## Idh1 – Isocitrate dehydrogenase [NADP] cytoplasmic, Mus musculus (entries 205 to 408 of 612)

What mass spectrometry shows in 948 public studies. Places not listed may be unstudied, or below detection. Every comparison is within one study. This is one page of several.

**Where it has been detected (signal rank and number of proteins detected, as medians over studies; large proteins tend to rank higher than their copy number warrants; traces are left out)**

- NIH-3T3 cells  no. 480 of 4300 (9 studies, middle half 450 to 660)
- type II pneumocytes  no. 300 of 1600 (1 study)
- B16-F10 cells  no. 630 of 7400 (1 study)
- forebrain excitatory neurons  no. 510 of 4700 (1 study)
- pancreas  no. 520 of 4800 (4 studies, 150 to 720)
- urine  no. 190 of 610 (5 studies, 140 to 260)
- cerebral cortex  no. 510 of 4500 (15 studies, middle half 270 to 790)
- cornea  no. 240 of 1000 (2 studies, 230 to 250)
- Hepa 1-6 cells  no. 600 of 6100 (2 studies, 310 to 880)
- brain  no. 510 of 4400 (46 studies, middle half 340 to 640)
- immortalized macrophages  no. 450 of 3400 (2 studies, 370 to 530)
- intestinal crypts  no. 470 of 3800 (2 studies, 370 to 580)
- tear fluid  no. 280 of 1300 (2 studies, 180 to 380)
- embryonic stem cells  no. 540 of 4900 (25 studies, middle half 330 to 850)
- midbrain  no. 560 of 5100 (1 study)
- hematopoietic stem cells  no. 560 of 4900 (2 studies, 480 to 640)
- heart left ventricle  no. 400 of 2500 (8 studies, middle half 350 to 470)
- thalamus  no. 570 of 5200 (2 studies, 430 to 720)
- mast cells  no. 650 of 6600 (1 study)
- MH22a cells  no. 640 of 6300 (1 study)
- extensor digitorum longus muscle  no. 470 of 3400 (2 studies, 290 to 660)
- thymus  no. 720 of 7800 (3 studies, 520 to 720)
- hypothalamus  no. 510 of 3900 (9 studies, middle half 360 to 570)
- muscle  no. 380 of 2200 (2 studies, 290 to 480)
- colon epithelium (Mus musculus with Citrobacter rodentium)  no. 650 of 6300 (1 study)
- bone marrow  no. 420 of 2600 (5 studies, 210 to 710)
- hippocampus  no. 530 of 4100 (48 studies, middle half 370 to 650)
- blood serum  no. 220 of 680 (4 studies, 99 to 320)
- 2-cell embryo  no. 360 of 1800 (2 studies, 330 to 390)
- rod photoreceptors  no. 270 of 1100 (1 study)
- heart  no. 490 of 3400 (38 studies, middle half 350 to 690)
- full-grown oocytes  no. 480 of 3200 (2 studies, 350 to 600)
- glomerular endothelial cells  no. 540 of 4000 (1 study)
- embryo  no. 630 of 5400 (2 studies, 380 to 870)
- liver-recruited macrophages  no. 580 of 4600 (1 study)
- trachea  no. 320 of 1300 (1 study)
- 1-cell embryo  no. 400 of 2000 (2 studies, 350 to 460)
- lacrimal gland  no. 340 of 1500 (1 study)
- gastrocnemius muscle  no. 470 of 2700 (5 studies, 280 to 1000)
- olfactory bulb  no. 550 of 3600 (3 studies, 250 to 920)
- soleus muscle  no. 540 of 3500 (8 studies, middle half 450 to 580)
- striatum  no. 620 of 4700 (11 studies, middle half 520 to 780)
- cortex  no. 530 of 3400 (4 studies, 410 to 630)
- 8-cell embryo  no. 400 of 1900 (4 studies, 320 to 440)
- tendon  no. 500 of 3000 (2 studies, 450 to 550)
- 4-cell embryo  no. 390 of 1700 (4 studies, 350 to 420)
- prostate  no. 520 of 3100 (2 studies, 520 to 530)
- MIN6 cells  no. 710 of 5600 (2 studies, 590 to 820)
- blastocyst  no. 610 of 4200 (5 studies, 320 to 650)
- rectus femoris muscle  no. 500 of 2700 (1 study)
- hematopoietic progenitor cells  no. 790 of 6600 (1 study)
- suprachiasmatic nucleus  no. 380 of 1500 (1 study)
- superior mesenteric artery  no. 480 of 2400 (1 study)
- podocytes  no. 720 of 5500 (2 studies, 690 to 760)
- brain endothelial cells  no. 600 of 3700 (6 studies, 300 to 760)
- osteoclasts  no. 580 of 3400 (1 study)
- mammary tumor cells  no. 520 of 2700 (1 study)
- morula  no. 490 of 2400 (4 studies, 470 to 620)
- cornea (Mus musculus with Homo sapiens)  no. 290 of 830 (1 study)
- Hoxb8-FL cells  no. 520 of 2600 (1 study)
- cerebellum  no. 610 of 3600 (11 studies, middle half 490 to 790)
- frontal cortex  no. 660 of 4200 (3 studies, 570 to 950)
- oocytes  no. 460 of 2000 (8 studies, middle half 320 to 550)
- aortic root  no. 510 of 2400 (1 study)
- cardiomyocytes  no. 440 of 1800 (3 studies, 220 to 460)
- LSK hematopoietic stem and progenitor cells  no. 420 of 1500 (1 study)
- myeloid-derived suppressor cells  no. 200 of 340 (1 study)
- NSC-34 cells  no. 880 of 6300 (1 study)
- small mesenteric artery  no. 370 of 1100 (1 study)
- KPK cells  no. 680 of 3700 (1 study)
- round spermatids  no. 880 of 6100 (2 studies, 820 to 940)
- gastric epithelial cells  no. 760 of 4400 (1 study)
- Purkinje cells  no. 630 of 2600 (1 study)
- muscle stem cells  no. 940 of 5900 (2 studies, 680 to 1200)
- J774A.1 cells  no. 940 of 5900 (1 study)
- metaphase II oocytes  no. 500 of 1600 (1 study)
- BMA3.1A7 cells  no. 920 of 5500 (1 study)
- intestinal juice  no. 240 of 360 (1 study)
- cardiac outflow tract  no. 1000 of 6200 (1 study)
- blood plasma  no. 420 of 960 (7 studies, 160 to 650)
- mammary xenograft tumor (Homo sapiens with Mus musculus)  no. 1200 of 8100 (1 study)
- medial prefrontal cortex  no. 680 of 2400 (1 study)
- embryonic fibroblasts  no. 980 of 5000 (25 studies, middle half 620 to 1300)
- preMegE bone marrow progenitors  no. 900 of 4200 (1 study)
- ascites  no. 540 of 1500 (2 studies, 530 to 540)
- MEF cells  no. 1000 of 5100 (1 study)
- CLU177 cells  no. 900 of 4100 (1 study)
- E0771 cells  no. 1100 of 6000 (1 study)
- fetal liver HSPCs  no. 890 of 3800 (1 study)
- amniotic fluid  no. 340 of 530 (1 study)
- quadriceps muscle  no. 820 of 3100 (3 studies, 590 to 1200)
- C2C12 myoblasts  no. 610 of 1700 (1 study)
- hippocampal CA pyramidal cell layer  no. 900 of 3800 (1 study)
- intestinal villus  no. 470 of 1000 (1 study)
- fibroblasts  no. 1200 of 6400 (2 studies, 350 to 2000)
- muscle-tendon junction  no. 870 of 3400 (1 study)
- dentate gyrus  no. 930 of 3800 (2 studies, 890 to 970)
- MutuDC cells  no. 1200 of 6400 (1 study)
- Pfa1 cells  no. 970 of 4100 (1 study)
- cerebrospinal fluid  no. 660 of 1800 (5 studies, 290 to 700)
- nucleus accumbens  no. 630 of 1700 (4 studies, 410 to 850)
- leukemia stem cells  no. 1200 of 6100 (2 studies, 280 to 2100)
- Neuro-2a cells  no. 1200 of 5200 (4 studies, 840 to 2100)
- ventral mesencephalon  no. 620 of 1500 (1 study)
- medial forebrain bundle  no. 620 of 1500 (1 study)
- small cell lung cancer cells  no. 1300 of 5700 (1 study)
- primary myoblasts  no. 1200 of 5000 (2 studies)
- spleen B cells  no. 1300 of 5900 (2 studies, 1300 to 1400)
- cone photoreceptors  no. 580 of 1100 (1 study)
- EpH4 cells  no. 730 of 1800 (1 study)
- bEnd.3 cells  no. 1300 of 5300 (2 studies, 1200 to 1300)
- MPC3 cells  no. 900 of 2500 (1 study)
- lung tumor-derived cells  no. 770 of 1800 (1 study)
- cerebral microvessels  no. 870 of 2300 (1 study)
- motor cortex  no. 870 of 2100 (1 study)
- circle of Willis  no. 1200 of 4000 (1 study)
- B cells  no. 1500 of 6000 (3 studies, 1100 to 1600)
- caudate putamen  no. 750 of 1500 (1 study)
- TtT/GF cells  no. 880 of 2000 (1 study)
- dentate gyrus granule cell layer  no. 1200 of 3700 (1 study)
- NCU10K cells  no. 1200 of 3600 (1 study)
- preCFU-E bone marrow progenitors  no. 1400 of 4400 (1 study)
- KP-1 cells  no. 1200 of 3600 (1 study)
- tibialis anterior muscle  no. 950 of 2000 (3 studies, 500 to 990)
- mIMCD-3 cells  no. 1600 of 5100 (2 studies)
- muscle satellite cells  no. 1100 of 2700 (1 study)
- middle cerebral artery  no. 720 of 1100 (1 study)
- CD4+ T cells  no. 1800 of 6600 (8 studies, middle half 1600 to 2200)
- Th2 cells  no. 2100 of 7200 (2 studies, 770 to 3400)
- T cells  no. 1900 of 6100 (3 studies, 960 to 2100)
- activated splenocytes  no. 1800 of 5000 (1 study)
- GT1-7 cells  no. 1500 of 3700 (1 study)
- lymph node T cells  no. 2100 of 7000 (1 study)
- lung adenocarcinoma cells  no. 1900 of 5500 (1 study)
- cytotoxic T cells  no. 2100 of 6800 (3 studies, 2100 to 2800)
- triceps brachii muscle  no. 1200 of 2000 (1 study)
- Th17 cells  no. 1800 of 4600 (2 studies, 1700 to 1900)
- reticulocytes  no. 1300 of 2500 (1 study)
- skeletal muscle fibers  no. 1200 of 1800 (1 study)
- bone marrow pro/pre-B cells  no. 1800 of 4200 (1 study)
- Ba/F3 cells  no. 2000 of 5300 (2 studies, 1300 to 2800)
- cecal contents (microbial community with Mus musculus)  no. 1200 of 1800 (1 study)
- naive CD4+ T cells  no. 1600 of 3100 (1 study)
- pre-B cells  no. 1600 of 3000 (2 studies)
- spleen T cells  no. 1700 of 3300 (1 study)
- CT26 cells  no. 1400 of 2100 (1 study)
- Pfa1 embryonic fibroblasts  no. 1300 of 1900 (1 study)
- natural killer cells  no. 2000 of 4600 (2 studies, 1600 to 2500)
- γδT17 cells  no. 2400 of 6100 (1 study)
- activated B cells  no. 2700 of 7800 (2 studies, 2300 to 3100)
- kidney medullary cells  no. 2100 of 4200 (1 study)
- marginal zone B cells  no. 2300 of 4900 (1 study)
- splenic marginal zone B cells  no. 2300 of 4900 (1 study)
- activated T cells  no. 1600 of 2300 (1 study)
- CD8+ T cells  no. 3300 of 6800 (8 studies, middle half 2200 to 3800)

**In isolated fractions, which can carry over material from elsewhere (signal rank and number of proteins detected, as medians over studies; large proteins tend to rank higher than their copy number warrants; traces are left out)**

- liver, post-nuclear supernatant  no. 33 of 3800 (1 study)
- liver, extracellular vesicles  no. 23 of 1400 (1 study)
- cortical neuron neurites, neurites  no. 66 of 4500 (1 study)
- liver, cytoplasm  no. 80 of 6600 (1 study)
- liver, nuclear extract  no. 99 of 6500 (1 study)
- cortical cultures, culture medium (Mus musculus with Human alphaherpesvirus 1)  no. 66 of 2600 (1 study)
- kidney, nuclear extract  no. 120 of 7200 (1 study)
- gonadal white adipocytes, culture medium  no. 120 of 6900 (1 study)
- bone marrow-derived macrophages, culture medium  no. 57 of 1200 (1 study)
- liver, membranes  no. 97 of 3500 (1 study)
- cortical cultures, culture medium  no. 85 of 2500 (1 study)
- hepatocytes, culture medium  no. 67 of 1400 (1 study)
- primary neurons, culture medium  no. 42 of 470 (1 study)
- cortical neurons, axons  no. 69 of 1100 (1 study)
- cortical neuron soma, soma  no. 160 of 5800 (1 study)
- cerebral cortex, synaptoneurosomes  no. 210 of 8600 (1 study)
- kidney, extracted fraction  no. 110 of 2300 (1 study)
- bone marrow neutrophils, neutrophil extracellular traps  no. 170 of 4600 (1 study)
- Renca cells, extracellular vesicles  no. 73 of 840 (1 study)
- small intestine, extracellular vesicles  no. 76 of 900 (1 study)
- retina photoreceptor segments, photoreceptor segments  no. 150 of 3000 (1 study)
- bone marrow, cytoplasm  no. 240 of 7300 (1 study)
- bronchoalveolar lavage fluid, extracellular vesicles  no. 44 of 220 (1 study)
- bone marrow neutrophils, neutrophil extracellular traps (Mus musculus with SFTS virus)  no. 200 of 4200 (1 study)
- 8661 pancreatic cancer cells, culture medium  no. 160 of 2600 (1 study)
- retina outer nuclear layer, outer nuclear layer  no. 180 of 3200 (1 study)
- bone marrow c-Kit+ cells, culture medium  no. 110 of 1000 (1 study)
- pancreatic cancer cells, culture medium  no. 180 of 2800 (1 study)
- 9091 pancreatic cancer cells, culture medium  no. 200 of 2700 (1 study)
- RAW264.7 cells, culture medium  no. 100 of 680 (1 study)
- cancer-associated fibroblasts, culture medium  no. 230 of 3400 (1 study)
- primary myoblasts, cytoplasm  no. 260 of 3800 (1 study)
- lung, soluble fraction  no. 190 of 1900 (1 study)
- SCLC cells, extracellular vesicles  no. 210 of 2300 (1 study)
- primary hepatocytes, insoluble fraction  no. 200 of 2200 (1 study)
- 3T3-J2 fibroblasts, culture medium  no. 150 of 1100 (1 study)
- C2C12 myotubes, culture medium  no. 170 of 1200 (1 study)
- hippocampus, cytosol  no. 430 of 7800 (1 study)
- lung, insoluble fraction  no. 220 of 2000 (1 study)
- dental epithelium, cytoplasm  no. 140 of 790 (1 study)
- primary hepatocytes, culture medium  no. 260 of 2900 (1 study)
- kidney, ribosomes  no. 90 of 310 (1 study)
- liver, mitochondria  no. 220 of 1800 (8 studies, middle half 150 to 280)
- C2C12 cells, cytoplasm  no. 450 of 6900 (1 study)
- 4T1 cells, extracellular vesicles  no. 180 of 1100 (1 study)
- MH-S cells, extracellular vesicles  no. 350 of 4300 (1 study)
- embryonic fibroblasts, cytoplasm  no. 240 of 2000 (1 study)
- fibroblasts, culture medium  no. 240 of 1900 (2 studies, 200 to 280)
- cortical neurons, membranes  no. 250 of 1900 (1 study)